**Glutathione/L-cysteine transport system ATP-binding/permease protein CydD (cydD), Escherichia coli**

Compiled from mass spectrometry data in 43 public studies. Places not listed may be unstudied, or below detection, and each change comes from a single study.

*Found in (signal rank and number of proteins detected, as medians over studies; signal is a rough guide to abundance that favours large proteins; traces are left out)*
- cultured cells (Escherichia coli with Escherichia virus T7) — no. 1100 of 2700 (1 study)
- cultured cells (Escherichia coli with Escherichia phage hildybeyeler) — no. 1100 of 2400 (1 study)
- cultured cells — no. 1100 of 2000 (35 studies, middle half 820 to 1300)
- biofilm — no. 1400 of 2400 (1 study)

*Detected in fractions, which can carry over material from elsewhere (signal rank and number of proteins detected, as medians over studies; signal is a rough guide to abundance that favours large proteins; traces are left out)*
- cultured cells, membrane vesicles, gradient fraction 4 — no. 100 of 2000 (1 study)
- cultured cells, membrane vesicles, gradient fraction 3 — no. 110 of 1600 (1 study)
- cultured cells, membrane vesicles, gradient fraction 5 — no. 130 of 2000 (1 study)
- cultured cells, membrane vesicles, gradient fraction 6 — no. 180 of 2000 (1 study)
- cultured cells, membrane vesicles, gradient fraction 2 — no. 110 of 760 (1 study)
- cultured cells, membrane vesicles, gradient fraction 7 — no. 240 of 2000 (1 study)
- cultured cells, membrane vesicles, gradient fraction 11 — no. 260 of 1900 (1 study)
- cultured cells, membranes — no. 270 of 1600 (2 studies, 210 to 320)
- cultured cells, membrane vesicles, gradient fraction 8 — no. 350 of 2000 (1 study)
- cultured cells, protein aggregates — no. 410 of 2400 (1 study)

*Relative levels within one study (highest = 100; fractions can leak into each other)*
- fractions of cultured cells: membrane vesicles, gradient fraction 4 100, membrane vesicles, gradient fraction 3 86, membrane vesicles, gradient fraction 5 80, membrane vesicles, gradient fraction 2 62, down to membrane vesicles 31
- fractions of cultured cells: Tris/Triton X-100-soluble fraction 100, Tris/SDS-soluble fraction 54

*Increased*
- 90 min outgrowth vs stationary phase (0 min), in Escherichia coli K-12 cells growing in LB: 4.8x (n=2)
- hfq deletion vs wild type, in Escherichia coli K-12 MG1655 cells grown in Gutnick minimal medium and nitrogen-starved for 24 h: 1.3x (n=3)
- stationary phase (22 h) vs exponential phase (3 h), in Escherichia coli BLR(DE3) cells grown in Luria Bertani broth: 8.4x (n=5)

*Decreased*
- 20S particles vs 30S particles, both in rneΔMTS strain, in 20S particles from sucrose gradients of Escherichia coli K-12 cells vs 30S ribosomal particles from sucrose gradients of Escherichia coli K-12 cells: 3.4x (n=3)

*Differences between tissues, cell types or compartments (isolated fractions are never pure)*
- Tris/Triton X-100-soluble fraction vs Tris-soluble fraction, in Escherichia coli K-12 MG1655 cells grown in LB to early stationary phase: quantified only in Triton-soluble (n=3)
- Tris/SDS-soluble fraction vs Tris-soluble fraction, in Escherichia coli K-12 MG1655 cells grown in LB to early stationary phase: quantified only in SDS-soluble (n=3)